## Mouse pancreatic cancer cell secretome: metalloproteinase inhibitor batimastat versus vehicle (rows 1–204 of 409)

Primary pancreatic cancer cells from a genetically engineered mouse tumour model were treated with batimastat (BB-94) or DMSO vehicle, and proteins in the conditioned medium were compared. Batimastat is a broad-spectrum hydroxamate inhibitor of matrix metalloproteinases and ADAM sheddases. These are the enzymes that cut many membrane proteins and release their extracellular domains into the medium.

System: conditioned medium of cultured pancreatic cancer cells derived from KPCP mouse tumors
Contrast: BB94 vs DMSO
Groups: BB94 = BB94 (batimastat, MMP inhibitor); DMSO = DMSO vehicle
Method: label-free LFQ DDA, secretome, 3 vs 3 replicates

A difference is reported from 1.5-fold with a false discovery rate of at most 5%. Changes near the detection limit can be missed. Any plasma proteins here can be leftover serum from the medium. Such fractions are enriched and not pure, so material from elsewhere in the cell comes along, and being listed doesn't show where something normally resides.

Of 2696 proteins tested, 27 were higher and 382 lower in “BB94” than in “DMSO”.

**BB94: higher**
Myd88, Myeloid differentiation primary response protein MyD88; 2x, 2/2 agree
Rps21, Small ribosomal subunit protein eS21; 1.8x, 3/3 agree
Trim33, E3 ubiquitin-protein ligase TRIM33; 1.8x, 3/3 agree
Acat2, Acetyl-CoA acetyltransferase, cytosolic; 1.7x, 3/3 agree
Chka, Choline kinase alpha; 1.7x, 3/3 agree
Pmpca, Mitochondrial-processing peptidase subunit alpha; 1.7x, 3/3 agree
Myo15b, Myosin XVB; 1.7x, 3/3 agree
Vps45, Vacuolar protein sorting-associated protein 45; 1.7x, 3/3 agree
Amdhd2, N-acetylglucosamine-6-phosphate deacetylase; 1.7x, 3/3 agree
Hmgn2, Non-histone chromosomal protein HMG-17; 1.6x, 3/3 agree
Taf15, TAF15 RNA polymerase II, TATA box binding protein (TBP)-associated factor; 1.6x, 3/3 agree
Lsm7, U6 snRNA-associated Sm-like protein LSm7; 1.6x, 3/3 agree
Pafah1b2, Platelet-activating factor acetylhydrolase IB subunit alpha2; 1.6x, 3/3 agree
Naca, Nascent polypeptide-associated complex subunit alpha; 1.5x, 3/3 agree
Lsm4, U6 snRNA-associated Sm-like protein LSm4; 1.5x, 3/3 agree
Paip2, Polyadenylate-binding protein-interacting protein 2; 1.5x, 2/2 agree
Akr7a2, Aflatoxin B1 aldehyde reductase member 2; 1.5x, 3/3 agree
Gls, Glutaminase kidney isoform, mitochondrial; 1.5x, 3/3 agree
S100a4, S100 calcium binding protein A4; 1.5x, 3/3 agree
2200002D01Rik, RIKEN cDNA 2200002D01 gene; 1.5x, 3/3 agree
G3bp2, Ras GTPase-activating protein-binding protein 2; 1.5x, 3/3 agree
Ppif, Peptidyl-prolyl cis-trans isomerase F, mitochondrial; 1.5x, 3/3 agree
Dohh, Deoxyhypusine hydroxylase; 1.5x, 3/3 agree
Atp5if1, ATPase inhibitor, mitochondrial; 1.5x, 3/3 agree

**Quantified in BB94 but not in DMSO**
Ppcdc, Phosphopantothenoylcysteine decarboxylase; 3/3 replicates
Cux1, Homeobox protein cut-like 1; 3/3 replicates
Alkbh3, Alpha-ketoglutarate-dependent dioxygenase alkB homolog 3; 3/3 replicates

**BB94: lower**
H2-D1, H-2 class I histocompatibility antigen, D-B alpha chain; 15x, 3/3 agree
Axl, Tyrosine-protein kinase receptor UFO; 14x, 3/3 agree
Pcdh7, Protocadherin 7; 13x, 3/3 agree
Lman2, Vesicular integral-membrane protein VIP36; 12x, 3/3 agree
Cachd1, VWFA and cache domain-containing protein 1; 11x, 3/3 agree
Procr, Endothelial protein C receptor; 11x, 3/3 agree
Cx3cl1, Fractalkine; 11x, 3/3 agree
Vldlr, Very low-density lipoprotein receptor; 11x, 3/3 agree
Ptk7, Inactive tyrosine-protein kinase 7; 11x, 3/3 agree
H2-K1, H-2 class I histocompatibility antigen, K-B alpha chain; 10x, 3/3 agree
Efna5, Ephrin-A5; 10x, 2/2 agree
Cxcl16, C-X-C motif chemokine 16; 8.9x, 3/3 agree
Flt4, Vascular endothelial growth factor receptor 3; 8x, 3/3 agree
Sdc4, Syndecan-4; 7.8x, 3/3 agree
Epha4, Ephrin type-A receptor 4; 7.6x, 3/3 agree
Efnb1, Ephrin-B1; 7.1x, 2/2 agree
Lap3, Cytosol aminopeptidase; 7x, 3/3 agree
Pcdh1, Protocadherin 1; 6.8x, 3/3 agree
Cd14, Monocyte differentiation antigen CD14; 6.4x, 3/3 agree
Vasn, Vasorin; 6.3x, 3/3 agree
Slc39a10, Zinc transporter ZIP10; 6.3x, 3/3 agree
Itm2b, Integral membrane protein 2B; 6.2x, 3/3 agree
Neo1, Neogenin; 6x, 3/3 agree
Crim1, Cysteine-rich motor neuron 1 protein; 6x, 3/3 agree
Gpc1, Glypican-1; 5.9x, 3/3 agree
Sema4b, Semaphorin-4B; 5.9x, 3/3 agree
Efnb2, Ephrin-B2; 5.8x, 3/3 agree
C4b, Complement C4-B; 5.6x, 3/3 agree
Cd44, CD44 antigen; 5.3x, 3/3 agree
Ldlr, Low-density lipoprotein receptor; 5.2x, 3/3 agree
Aplp2, Amyloid beta precursor like protein 2; 4.9x, 3/3 agree
Pik3ip1, Phosphoinositide-3-kinase-interacting protein 1; 4.9x, 3/3 agree
Galnt1, Polypeptide N-acetylgalactosaminyltransferase 1; 4.8x, 3/3 agree
Tmem132a, Transmembrane protein 132A; 4.7x, 3/3 agree
Unc5b, Netrin receptor UNC5B; 4.7x, 2/2 agree
Alcam, CD166 antigen; 4.3x, 3/3 agree
Tpbg, Trophoblast glycoprotein; 4.3x, 3/3 agree
Tnfrsf12a, Tumor necrosis factor receptor superfamily member 12A; 4.2x, 3/3 agree
Ptprg, Receptor-type tyrosine-protein phosphatase gamma; 4.1x, 3/3 agree
Efna1, Ephrin-A1; 4x, 3/3 agree
Ccl2, C-C motif chemokine 2; 3.9x, 3/3 agree
Ephb4, Ephrin type-B receptor 4; 3.9x, 3/3 agree
Tnfsf9, Tumor necrosis factor ligand superfamily member 9; 3.9x, 3/3 agree
Lrp6, Low-density lipoprotein receptor-related protein 6; 3.8x, 3/3 agree
Megf10, Multiple epidermal growth factor-like domains protein 10; 3.8x, 3/3 agree
Flrt3, Leucine-rich repeat transmembrane protein FLRT3; 3.8x, 3/3 agree
Ptprf, Receptor-type tyrosine-protein phosphatase F; 3.8x, 3/3 agree
Nradd, Death domain-containing membrane protein NRADD; 3.8x, 2/2 agree
App, Amyloid-beta precursor protein; 3.7x, 3/3 agree
Ccl7, C-C motif chemokine 7; 3.7x, 3/3 agree
Prss22, Brain-specific serine protease 4; 3.7x, 3/3 agree
Cdh6, Cadherin-6; 3.6x, 3/3 agree
Cpn1, Carboxypeptidase N catalytic chain; 3.6x, 3/3 agree
Vcam1, Vascular cell adhesion protein 1; 3.4x, 3/3 agree
Cd276, CD276 antigen; 3.4x, 3/3 agree
Slc39a4, Zinc transporter ZIP4; 3.3x, 2/2 agree
Dsg2, Desmoglein-2; 3.3x, 3/3 agree
Tfrc, Transferrin receptor protein 1; 3.3x, 3/3 agree
Mmp13, Collagenase 3; 3.3x, 3/3 agree
Layn, Layilin; 3.2x, 3/3 agree
Il18bp, Interleukin-18-binding protein; 3.2x, 3/3 agree
Vnn1, Pantetheinase; 2.9x, 3/3 agree
Ptprs, Receptor-type tyrosine-protein phosphatase S; 2.9x, 3/3 agree
Ncam1, Neural cell adhesion molecule 1; 2.8x, 3/3 agree
Tor3a, Torsin-3A; 2.8x, 3/3 agree
Ace, Angiotensin-converting enzyme; 2.7x, 3/3 agree
H2-Q4, Histocompatibility 2, Q region locus 4; 2.7x, 3/3 agree
Canx, Calnexin; 2.7x, 3/3 agree
C3, Complement C3; 2.6x, 3/3 agree
Inhba, Inhibin beta A chain; 2.6x, 3/3 agree
Ly75, Lymphocyte antigen 75; 2.6x, 3/3 agree
Hspg2, Basement membrane-specific heparan sulfate proteoglycan core protein; 2.6x, 3/3 agree
Bsg, Basigin; 2.6x, 3/3 agree
Ghr, Growth hormone receptor; 2.5x, 3/3 agree
Ctso, Cathepsin O; 2.5x, 3/3 agree
B4galt5, Beta-1,4-galactosyltransferase 5; 2.5x, 3/3 agree
Ptgfrn, Prostaglandin F2 receptor negative regulator; 2.5x, 3/3 agree
Col12a1, Collagen alpha-1(XII) chain; 2.5x, 3/3 agree
Tpp1, Tripeptidyl-peptidase 1; 2.5x, 3/3 agree
Hs6st2, Heparan-sulfate 6-O-sulfotransferase 2; 2.4x, 3/3 agree
P3h4, Endoplasmic reticulum protein SC65; 2.4x, 2/2 agree
Egfr, Epidermal growth factor receptor; 2.4x, 3/3 agree
Cpd, Carboxypeptidase D; 2.4x, 3/3 agree
Myrf, Myelin regulatory factor; 2.4x, 2/2 agree
Got1, Aspartate aminotransferase, cytoplasmic; 2.4x, 3/3 agree
Mmp3, Stromelysin-1; 2.4x, 3/3 agree
Mcpt8, Mast cell protease 8; 2.4x, 3/3 agree
Rida, 2-iminobutanoate/2-iminopropanoate deaminase; 2.3x, 3/3 agree
P10404, MLV-related proviral Env polyprotein; 2.3x, 3/3 agree
Adgrg6, Adhesion G-protein coupled receptor G6; 2.3x, 3/3 agree
Gzme, Granzyme E; 2.3x, 3/3 agree
Agrn, Agrin; 2.3x, 3/3 agree
Man1a2, Mannosyl-oligosaccharide 1,2-alpha-mannosidase IB; 2.3x, 3/3 agree
Cfb, Complement factor B; 2.3x, 3/3 agree
Fat1, FAT atypical cadherin 1; 2.3x, 3/3 agree
Cdh2, Cadherin-2; 2.3x, 3/3 agree
Sil1, Nucleotide exchange factor SIL1; 2.3x, 3/3 agree
Nectin2, Nectin-2; 2.3x, 3/3 agree
Met, Hepatocyte growth factor receptor; 2.3x, 3/3 agree
Lamc1, Laminin subunit gamma-1; 2.3x, 3/3 agree
Thbs1, Thrombospondin-1; 2.3x, 3/3 agree
Lamb1, Laminin subunit beta-1; 2.2x, 3/3 agree
Lbp, Lipopolysaccharide-binding protein; 2.2x, 3/3 agree
Col6a2, Collagen alpha-2(VI) chain; 2.2x, 3/3 agree
Ctla2a, Protein CTLA-2-alpha; 2.2x, 3/3 agree
Tnfrsf21, Tumor necrosis factor receptor superfamily member 21; 2.2x, 3/3 agree
Lama5, Laminin subunit alpha-5; 2.2x, 3/3 agree
Slc3a2, Amino acid transporter heavy chain SLC3A2; 2.2x, 3/3 agree
Siae, Sialate O-acetylesterase; 2.2x, 3/3 agree
Ptprk, Receptor-type tyrosine-protein phosphatase kappa; 2.2x, 3/3 agree
Lgmn, Legumain; 2.2x, 3/3 agree
Ifi27l2b, Interferon alpha-inducible protein 27-like protein 2B; 2.2x, 3/3 agree
Rnaset2b/Rnaset2a, Ribonuclease T2-B; 2.2x, 3/3 agree
Cp, Ceruloplasmin; 2.2x, 3/3 agree
Plod2, Procollagen-lysine,2-oxoglutarate 5-dioxygenase 2; 2.2x, 3/3 agree
Bcam, Basal cell adhesion molecule; 2.2x, 3/3 agree
Itga3, Integrin alpha-3; 2.2x, 3/3 agree
Igsf8, Immunoglobulin superfamily member 8; 2.2x, 3/3 agree
C1s1, Complement C1s-1 subcomponent; 2.1x, 3/3 agree
Angptl2, Angiopoietin-related protein 2; 2.1x, 3/3 agree
Col18a1, Collagen alpha-1(XVIII) chain; 2.1x, 3/3 agree
Ctsb, Cathepsin B; 2.1x, 3/3 agree
Msln, Mesothelin; 2.1x, 3/3 agree
Pla1a, Phospholipase A1 member A; 2.1x, 3/3 agree
Ggh, Gamma-glutamyl hydrolase; 2.1x, 3/3 agree
Angptl4, Angiopoietin-related protein 4; 2.1x, 3/3 agree
Igf2r, Cation-independent mannose-6-phosphate receptor; 2.1x, 3/3 agree
Igfbp3, Insulin-like growth factor-binding protein 3; 2.1x, 3/3 agree
Golga4, Golgin subfamily A member 4; 2.1x, 3/3 agree
Ext2, Exostosin-2; 2.1x, 3/3 agree
Cdh13, Cadherin-13; 2.1x, 3/3 agree
Pofut2, GDP-fucose protein O-fucosyltransferase 2; 2.1x, 3/3 agree
Notch2, Neurogenic locus notch homolog protein 2; 2.1x, 3/3 agree
Erap1, Endoplasmic reticulum aminopeptidase 1; 2.1x, 3/3 agree
Csf1, Macrophage colony-stimulating factor 1; 2.1x, 3/3 agree
Acan, Aggrecan core protein; 2x, 3/3 agree
Serpine1, Plasminogen activator inhibitor 1; 2x, 3/3 agree
Tinagl1, Tubulointerstitial nephritis antigen-like; 2x, 3/3 agree
Gcnt2, Glucosaminyl (N-acetyl) transferase 2 (I blood group); 2x, 3/3 agree
Thbs4, Thrombospondin-4; 2x, 3/3 agree
Sema3a, Semaphorin-3A; 2x, 3/3 agree
Adamts1, A disintegrin and metalloproteinase with thrombospondin motifs 1; 2x, 3/3 agree
Cdh10, Cadherin-10; 2x, 3/3 agree
Crtap, Cartilage-associated protein; 2x, 3/3 agree
Lamc2, Laminin subunit gamma-2; 2x, 3/3 agree
Golim4, Golgi integral membrane protein 4; 2x, 3/3 agree
Smpdl3a, Cyclic GMP-AMP phosphodiesterase SMPDL3A; 2x, 3/3 agree
Ctsa, Lysosomal protective protein; 2x, 3/3 agree
Lrp8, Low-density lipoprotein receptor-related protein 8; 2x, 3/3 agree
Gcnt3, Beta-1,3-galactosyl-O-glycosyl-glycoprotein beta-1,6-N-acetylglucosaminyltransferase 3; 2x, 3/3 agree
Lepr, Leptin receptor; 2x, 3/3 agree
Pgf, Placenta growth factor; 2x, 3/3 agree
P4ha1, Prolyl 4-hydroxylase subunit alpha-1; 2x, 3/3 agree
Tnc, Tenascin; 2x, 3/3 agree
Proc, Vitamin K-dependent protein C; 2x, 3/3 agree
Gaa, Lysosomal alpha-glucosidase; 2x, 3/3 agree
Timp1, Metalloproteinase inhibitor 1; 2x, 3/3 agree
Pcsk6, Proprotein convertase subtilisin/kexin type 6; 2x, 3/3 agree
Minpp1, Multiple inositol polyphosphate phosphatase 1; 1.9x, 3/3 agree
Naglu, Alpha-N-acetylglucosaminidase; 1.9x, 3/3 agree
Ext1, Exostosin-1; 1.9x, 3/3 agree
Hs3st1, Heparan sulfate glucosamine 3-O-sulfotransferase 1; 1.9x, 3/3 agree
Pam, Peptidyl-glycine alpha-amidating monooxygenase; 1.9x, 3/3 agree
Nptx1, Neuronal pentraxin-1; 1.9x, 3/3 agree
Tfpi, Tissue factor pathway inhibitor; 1.9x, 3/3 agree
Dnajb11, DnaJ homolog subfamily B member 11; 1.9x, 3/3 agree
Tor1a, Torsin-1A; 1.9x, 3/3 agree

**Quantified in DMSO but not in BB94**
Bcap31, B-cell receptor-associated protein 31; 3/3 replicates
Jag1, Protein jagged-1; 3/3 replicates
Tnfrsf1a, Tumor necrosis factor receptor superfamily member 1A; 3/3 replicates
H2-T23, H-2 class I histocompatibility antigen, D-37 alpha chain; 3/3 replicates
Sgce, Epsilon-sarcoglycan; 3/3 replicates
Slc39a6, Zinc transporter ZIP6; 3/3 replicates
Spint1, Kunitz-type protease inhibitor 1; 3/3 replicates
Slitrk5, SLIT and NTRK-like protein 5; 3/3 replicates
Sema4c, Semaphorin-4C; 3/3 replicates
Adgrl3, Adhesion G protein-coupled receptor L3; 3/3 replicates

The strongest decreases are membrane proteins whose ectodomains are normally shed: MHC class I chains (H2-D1, H2-K1), Axl, Ptk7, fractalkine, Cxcl16, Cd44, syndecan-4, ephrins and Procr, many of them known ADAM substrates. This fits blocked shedding, not lower expression. Increases are small and mostly involve intracellular proteins.